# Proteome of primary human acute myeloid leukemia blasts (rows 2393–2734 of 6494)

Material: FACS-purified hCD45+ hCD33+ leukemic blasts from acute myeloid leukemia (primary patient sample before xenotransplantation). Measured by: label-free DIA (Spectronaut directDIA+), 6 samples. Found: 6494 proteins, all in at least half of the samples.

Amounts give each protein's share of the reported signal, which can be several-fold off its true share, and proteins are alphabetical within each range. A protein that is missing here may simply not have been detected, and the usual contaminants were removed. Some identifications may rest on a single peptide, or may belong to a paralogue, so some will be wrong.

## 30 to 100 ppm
  AACS Acetoacetyl-CoA synthetase
  ABCD1 ATP-binding cassette sub-family D member 1
  ABRAXAS2 BRISC complex subunit Abraxas 2
  ACOX1 Peroxisomal acyl-coenzyme A oxidase 1
  ACOX3 Peroxisomal acyl-coenzyme A oxidase 3
  ACYP2 Acylphosphatase-2
  ADNP Activity-dependent neuroprotector homeobox protein
  AGA N(4)-(beta-N-acetylglucosaminyl)-L-asparaginase
  AGPAT1 1-acyl-sn-glycerol-3-phosphate acyltransferase alpha
  AKAP8 A-kinase anchor protein 8
  ALG1 Chitobiosyldiphosphodolichol beta-mannosyltransferase
  ALG10/ALG10B Dol-P-Glc:Glc(2)Man(9)GlcNAc(2)-PP-Dol alpha-1,2-glucosyltransferase
  ALG3 Dol-P-Man:Man(5)GlcNAc(2)-PP-Dol alpha-1,3-mannosyltransferase
  AMPD2 AMP deaminase 2
  ANKRD13A Ankyrin repeat domain-containing protein 13A
  ANKRD44 Serine/threonine-protein phosphatase 6 regulatory ankyrin repeat subunit B
  AP2A2 AP-2 complex subunit alpha-2
  AP3M1 AP-3 complex subunit mu-1
  API5 Apoptosis inhibitor 5
  ARFIP1 Arfaptin-1
  ARHGAP18 Rho GTPase-activating protein 18
  ARHGAP27 Rho GTPase-activating protein 27
  ARID2 AT-rich interactive domain-containing protein 2
  ARMC8 Armadillo repeat-containing protein 8
  ARRDC1 Arrestin domain-containing protein 1
  ARSB Arylsulfatase B
  ATG3 Ubiquitin-like-conjugating enzyme ATG3
  ATG7 Ubiquitin-like modifier-activating enzyme ATG7
  ATP11B Phospholipid-transporting ATPase IF
  ATP6V1C1 V-type proton ATPase subunit C 1
  ATP6V1D V-type proton ATPase subunit D
  AZU1 Azurocidin
  BABAM1 BRISC and BRCA1-A complex member 1
  BMS1 Ribosome biogenesis protein BMS1 homolog
  BNIP1 Vesicle transport protein SEC20
  BOLA2 BolA-like protein 2
  BPTF Nucleosome-remodeling factor subunit BPTF
  BRCC3 Lys-63-specific deubiquitinase BRCC36
  BRD4 Bromodomain-containing protein 4
  BST2 Bone marrow stromal antigen 2
  BTF3 Transcription factor BTF3
  C2CD5 C2 domain-containing protein 5
  C3 Complement C3
  C8orf82 UPF0598 protein C8orf82
  CASP10 Caspase-10
  CAST Calpastatin
  CD300A CMRF35-like molecule 8
  CD37 Leukocyte antigen CD37
  CD53 Leukocyte surface antigen CD53
  CD82 CD82 antigen
  CDC40 Pre-mRNA-processing factor 17
  CDK12 Cyclin-dependent kinase 12
  CKAP5 Cytoskeleton-associated protein 5
  CLCN7 H(+)/Cl(-) exchange transporter 7
  CNPY2 Protein canopy homolog 2
  COX5B Cytochrome c oxidase subunit 5B, mitochondrial
  CPNE1 Copine-1
  CRAT Carnitine O-acetyltransferase
  CRYBG1 Beta/gamma crystallin domain-containing protein 1
  CTSH Pro-cathepsin H
  CWC27 Spliceosome-associated protein CWC27 homolog
  CXorf38 Uncharacterized protein CXorf38
  CYB5B Cytochrome b5 type B
  CYLD Ubiquitin carboxyl-terminal hydrolase CYLD
  DCTN4 Dynactin subunit 4
  DDX24 ATP-dependent RNA helicase DDX24
  DDX27 Probable ATP-dependent RNA helicase DDX27
  DDX56 Probable ATP-dependent RNA helicase DDX56
  DENND1C DENN domain-containing protein 1C
  DEPTOR DEP domain-containing mTOR-interacting protein
  DFFA DNA fragmentation factor subunit alpha
  DHRS1 Dehydrogenase/reductase SDR family member 1
  DHX16 Pre-mRNA-splicing factor ATP-dependent RNA helicase DHX16
  DHX36 ATP-dependent DNA/RNA helicase DHX36
  DIAPH2 Protein diaphanous homolog 2
  DIS3L2 DIS3-like exonuclease 2
  DMXL1 DmX-like protein 1
  DNAJB11 DnaJ homolog subfamily B member 11
  DOK1 Docking protein 1
  DSTN Destrin
  DYRK1A Dual specificity tyrosine-phosphorylation-regulated kinase 1A
  EIF2B2 Translation initiation factor eIF2B subunit beta
  EIF4E3 Eukaryotic translation initiation factor 4E type 3
  ELP5 Elongator complex protein 5
  EP400 E1A-binding protein p400
  EPB41 Protein 4.1
  EPS15L1 Epidermal growth factor receptor substrate 15-like 1
  ERCC2 General transcription and DNA repair factor IIH helicase subunit XPD
  EXOG Nuclease EXOG, mitochondrial
  FAM114A2 Protein FAM114A2
  Fam32a Protein FAM32A
  FAM50A Protein FAM50A
  FANCB Fanconi anemia group B protein
  FCHO2 F-BAR domain only protein 2
  FDFT1 Squalene synthase
  FHL3 Four and a half LIM domains protein 3
  FLAD1 FAD synthase
  FN1 Fibronectin
  FNDC3A Fibronectin type-III domain-containing protein 3A
  FNTB Protein farnesyltransferase subunit beta
  FPR1 fMet-Leu-Phe receptor
  FTSJ3 pre-rRNA 2'-O-ribose RNA methyltransferase FTSJ3
  GADD45GIP1 Large ribosomal subunit protein mL64
  GIGYF2 GRB10-interacting GYF protein 2
  GIT2 ARF GTPase-activating protein GIT2
  GM2A Ganglioside GM2 activator
  GMDS GDP-mannose 4,6 dehydratase
  GOLGB1 Golgin subfamily B member 1
  GPATCH11 G patch domain-containing protein 11
  GTF3C4 General transcription factor 3C polypeptide 4
  GTF3C5 General transcription factor 3C polypeptide 5
  GTPBP6 Putative GTP-binding protein 6
  HINT3 Adenosine 5'-monophosphoramidase HINT3
  HLA-H Putative HLA class I histocompatibility antigen, alpha chain H
  HMGN5 High mobility group nucleosome-binding domain-containing protein 5
  HMOX1 Heme oxygenase 1
  HNMT Histamine N-methyltransferase
  HNRNPAB Heterogeneous nuclear ribonucleoprotein A/B
  IFRD2 Interferon-related developmental regulator 2
  IFT27 Intraflagellar transport protein 27 homolog
  IGBP1 Immunoglobulin-binding protein 1
  IGF2R Cation-independent mannose-6-phosphate receptor
  INTS13 Integrator complex subunit 13
  IPO4 Importin-4
  IPO9 Importin-9
  IRAG2 Inositol 1,4,5-triphosphate receptor associated 2
  IRAK3 Interleukin-1 receptor-associated kinase 3
  IRAK4 Interleukin-1 receptor-associated kinase 4
  IRF2BP1 Interferon regulatory factor 2-binding protein 1
  Irf2bpl Probable E3 ubiquitin-protein ligase IRF2BPL
  ISOC2 Isochorismatase domain-containing protein 2
  ITGB1 Integrin beta-1
  ITPA Inosine triphosphate pyrophosphatase
  ITSN1 Intersectin-1
  KBTBD11 Kelch repeat and BTB domain-containing protein 11
  KCTD18 BTB/POZ domain-containing protein KCTD18
  Klhl18 Kelch-like protein 18
  KRAS GTPase KRas
  LARS2 Leucine--tRNA ligase, mitochondrial
  LAT2 Linker for activation of T-cells family member 2
  LEMD2 LEM domain-containing protein 2
  LENG8 Leukocyte receptor cluster member 8
  LRBA Lipopolysaccharide-responsive and beige-like anchor protein
  LRCH1 Leucine-rich repeat and calponin homology domain-containing protein 1
  LRRC25 Leucine-rich repeat-containing protein 25
  MAN1B1 Endoplasmic reticulum mannosyl-oligosaccharide 1,2-alpha-mannosidase
  MAN2B2 Epididymis-specific alpha-mannosidase
  MAP1A Microtubule-associated protein 1A
  MCAT Malonyl-CoA-acyl carrier protein transacylase, mitochondrial
  MDC1 Mediator of DNA damage checkpoint protein 1
  MED23 Mediator of RNA polymerase II transcription subunit 23
  MEPCE 7SK snRNA methylphosphate capping enzyme
  METAP2 Methionine aminopeptidase 2
  METTL16 RNA N(6)-adenosine-methyltransferase METTL16
  METTL26 Methyltransferase-like 26
  MFN1 Mitofusin-1
  MIA3 Transport and Golgi organization protein 1 homolog
  MIOS GATOR2 complex protein MIOS
  MIPEP Mitochondrial intermediate peptidase
  MMS19 MMS19 nucleotide excision repair protein homolog
  MOCS3 Adenylyltransferase and sulfurtransferase MOCS3
  Morf4l1 Mortality factor 4-like protein 1
  MRI1 Methylthioribose-1-phosphate isomerase
  MRPL20 Large ribosomal subunit protein bL20m
  MRPL44 Large ribosomal subunit protein mL44
  MRPL47 Large ribosomal subunit protein uL29m
  MRPL9 Large ribosomal subunit protein bL9m
  MRPS14 Small ribosomal subunit protein uS14m
  MRPS18A Large ribosomal subunit protein mL66
  MRPS34 Small ribosomal subunit protein mS34
  MSRB2 Methionine-R-sulfoxide reductase B2, mitochondrial
  MTA1 Metastasis-associated protein MTA1
  MTFR1L Mitochondrial fission regulator 1-like
  MTOR Serine/threonine-protein kinase mTOR
  MTX1 Metaxin-1
  MVD Diphosphomevalonate decarboxylase
  MZB1 Marginal zone B- and B1-cell-specific protein
  NAA16 N-alpha-acetyltransferase 16, NatA auxiliary subunit
  NAA40 N-alpha-acetyltransferase 40
  NAGLU Alpha-N-acetylglucosaminidase
  NAPG Gamma-soluble NSF attachment protein
  NDRG1 Protein NDRG1
  NDRG3 Protein NDRG3
  NDUFA8 NADH dehydrogenase [ubiquinone] 1 alpha subcomplex subunit 8
  NDUFB8 NADH dehydrogenase [ubiquinone] 1 beta subcomplex subunit 8, mitochondrial
  NFS1 Cysteine desulfurase
  NHEJ1 Non-homologous end-joining factor 1
  NIP7 60S ribosome subunit biogenesis protein NIP7 homolog
  NME3 Nucleoside diphosphate kinase 3
  NOB1 RNA-binding protein NOB1
  NOC2L Nucleolar complex protein 2 homolog
  NPEPL1 Probable aminopeptidase NPEPL1
  NQO2 Ribosyldihydronicotinamide dehydrogenase [quinone]
  NUB1 NEDD8 ultimate buster 1
  NUDT1 Oxidized purine nucleoside triphosphate hydrolase
  NUP58 Nucleoporin p58/p45
  OCIAD2 OCIA domain-containing protein 2
  OGT UDP-N-acetylglucosamine--peptide N-acetylglucosaminyltransferase 110 kDa subunit
  OPA1 Dynamin-like GTPase OPA1, mitochondrial
  OTUD6B Deubiquitinase OTUD6B
  OXR1 Oxidation resistance protein 1
  PACS1 Phosphofurin acidic cluster sorting protein 1
  PARS2 Probable proline--tRNA ligase, mitochondrial
  PGP Glycerol-3-phosphate phosphatase
  Phf23 PHD finger protein 23
  PHKB Phosphorylase b kinase regulatory subunit beta
  PI4KA Phosphatidylinositol 4-kinase alpha
  PIGG GPI ethanolamine phosphate transferase 2, catalytic subunit
  PIK3CG Phosphatidylinositol 4,5-bisphosphate 3-kinase catalytic subunit gamma isoform
  PIP4K2B Phosphatidylinositol 5-phosphate 4-kinase type-2 beta
  PLGRKT Plasminogen receptor (KT)
  POLD2 DNA polymerase delta subunit 2
  PPAN Suppressor of SWI4 1 homolog
  PPIH Peptidyl-prolyl cis-trans isomerase H
  PPP1R18 Phostensin
  PPP3CB Serine/threonine-protein phosphatase 2B catalytic subunit beta isoform
  PPP6R3 Serine/threonine-protein phosphatase 6 regulatory subunit 3
  PRIM1 DNA primase small subunit
  PRKRA Interferon-inducible double-stranded RNA-dependent protein kinase activator A
  PRPF4 U4/U6 small nuclear ribonucleoprotein Prp4
  PRPF40A Pre-mRNA-processing factor 40 homolog A
  PSMD6 26S proteasome non-ATPase regulatory subunit 6
  PSME2 Proteasome activator complex subunit 2
  PSMF1 Proteasome inhibitor PI31 subunit
  PSMG3 Proteasome assembly chaperone 3
  PSTPIP2 Proline-serine-threonine phosphatase-interacting protein 2
  PTPMT1 Phosphatidylglycerophosphatase and protein-tyrosine phosphatase 1
  PTPRE Receptor-type tyrosine-protein phosphatase epsilon
  PYCR2 Pyrroline-5-carboxylate reductase 2
  QNG1 Queuosine 5'-phosphate N-glycosylase/hydrolase
  QTRT1 Queuine tRNA-ribosyltransferase catalytic subunit 1
  RAB11B Ras-related protein Rab-11B
  RAB22A Ras-related protein Rab-22A
  RAB4B Ras-related protein Rab-4B
  RALBP1 RalA-binding protein 1
  RALGAPA2 Ral GTPase-activating protein subunit alpha-2
  RAP1GAP2 Rap1 GTPase-activating protein 2
  RARS2 Probable arginine--tRNA ligase, mitochondrial
  RBM26 RNA-binding protein 26
  RBM27 RNA-binding protein 27
  RBM3 RNA-binding protein 3
  RBM5 RNA-binding protein 5
  RBMX2 RNA-binding motif protein, X-linked 2
  Rbpj Recombining binding protein suppressor of hairless
  RFC2 Replication factor C subunit 2
  RFX1 MHC class II regulatory factor RFX1
  RHOT1 Mitochondrial Rho GTPase 1
  RIOX1 Ribosomal oxygenase 1
  RIOX2 Ribosomal oxygenase 2
  RIPK1 Receptor-interacting serine/threonine-protein kinase 1
  RMC1 Regulator of MON1-CCZ1 complex
  RMND1 Required for meiotic nuclear division protein 1 homolog
  RNF13 E3 ubiquitin-protein ligase RNF13
  RNF40 E3 ubiquitin-protein ligase BRE1B
  RPL3 Large ribosomal subunit protein uL3
  RPL37 Large ribosomal subunit protein eL37
  RPTOR Regulatory-associated protein of mTOR
  RPUSD4 Pseudouridylate synthase RPUSD4, mitochondrial
  Sap30bp SAP30-binding protein
  SCAMP3 Secretory carrier-associated membrane protein 3
  SCAMP4 Secretory carrier-associated membrane protein 4
  SCRIB Protein scribble homolog
  SCRN2 Secernin-2
  SCYL2 SCY1-like protein 2
  SEC61B Protein transport protein Sec61 subunit beta
  SH3GL1 Endophilin-A2
  SIRT5 NAD-dependent protein deacylase sirtuin-5, mitochondrial
  SKIC2 Superkiller complex protein 2
  SKP1 S-phase kinase-associated protein 1
  SLC1A5 Neutral amino acid transporter B(0)
  SLC25A15 Mitochondrial ornithine transporter 1
  SLC27A4 Long-chain fatty acid transport protein 4
  SLFN11 Schlafen family member 11
  SLTM SAFB-like transcription modulator
  SMARCA2 SWI/SNF-related matrix-associated actin-dependent regulator of chromatin subfamily A member 2
  SMARCC2 SWI/SNF complex subunit SMARCC2
  SMC1A Structural maintenance of chromosomes protein 1A
  SPAG7 Sperm-associated antigen 7
  SPART Spartin
  SPN Leukosialin
  SPPL2A Signal peptide peptidase-like 2A
  SRGN Serglycin
  STAB1 Stabilin-1
  STAT1 Signal transducer and activator of transcription 1-alpha/beta
  STAT5B Signal transducer and activator of transcription 5B
  STRN Striatin
  STRN3 Striatin-3
  STS Steryl-sulfatase
  SULT1B1 Sulfotransferase 1B1
  SYNE2 Nesprin-2
  TAF5L TAF5-like RNA polymerase II p300/CBP-associated factor-associated factor 65 kDa subunit 5L
  TBC1D5 TBC1 domain family member 5
  TBCC Tubulin-specific chaperone C
  TDP1 Tyrosyl-DNA phosphodiesterase 1
  TFG Protein TFG
  THBS1 Thrombospondin-1
  THNSL1 Threonine synthase-like 1
  THOC6 THO complex subunit 6
  TIMM29 Mitochondrial import inner membrane translocase subunit Tim29
  TIPRL TIP41-like protein
  TM9SF2 Transmembrane 9 superfamily member 2
  TMEM135 Transmembrane protein 135
  TMEM165 Putative divalent cation/proton antiporter TMEM165
  TMEM245 Transmembrane protein 245
  TMEM35B Transmembrane protein 35B
  TNPO1 Transportin-1
  TOM1 Target of Myb1 membrane trafficking protein
  TOR2A Torsin-2A
  TRAF3IP3 TRAF3-interacting JNK-activating modulator
  TRAPPC12 Trafficking protein particle complex subunit 12
  TRAPPC3 Trafficking protein particle complex subunit 3
  TRAPPC4 Trafficking protein particle complex subunit 4
  TRAPPC8 Trafficking protein particle complex subunit 8
  TRMT1 tRNA (guanine(26)-N(2))-dimethyltransferase
  TRMT112 Multifunctional methyltransferase subunit TRM112-like protein
  TSC22D4 TSC22 domain family protein 4
  TUBGCP3 Gamma-tubulin complex component 3
  Tubgcp4 Gamma-tubulin complex component 4
  UAP1L1 UDP-N-acetylhexosamine pyrophosphorylase-like protein 1
  UBA5 Ubiquitin-like modifier-activating enzyme 5
  Ube2r2 Ubiquitin-conjugating enzyme E2 R2
  UBR4 E3 ubiquitin-protein ligase UBR4
  UQCRQ Cytochrome b-c1 complex subunit 8
  USP8 Ubiquitin carboxyl-terminal hydrolase 8
  UTP14A U3 small nucleolar RNA-associated protein 14 homolog A
  UTRN Utrophin
  UVRAG UV radiation resistance-associated gene protein
  VPS25 Vacuolar protein-sorting-associated protein 25
  VPS33A Vacuolar protein sorting-associated protein 33A
  VWA8 von Willebrand factor A domain-containing protein 8
  WAPL Wings apart-like protein homolog
  WDR12 Ribosome biogenesis protein WDR12
  WDR7 WD repeat-containing protein 7
  WIPF1 WAS/WASL-interacting protein family member 1
  WRN Bifunctional 3'-5' exonuclease/ATP-dependent helicase WRN
  YARS2 Tyrosine--tRNA ligase, mitochondrial
  ZBTB8OS Protein archease
  ZC3H13 Zinc finger CCCH domain-containing protein 13
  ZC3H18 Zinc finger CCCH domain-containing protein 18
  ZNF326 DBIRD complex subunit ZNF326
  ZNF592 Zinc finger protein 592
  ZW10 Centromere/kinetochore protein zw10 homolog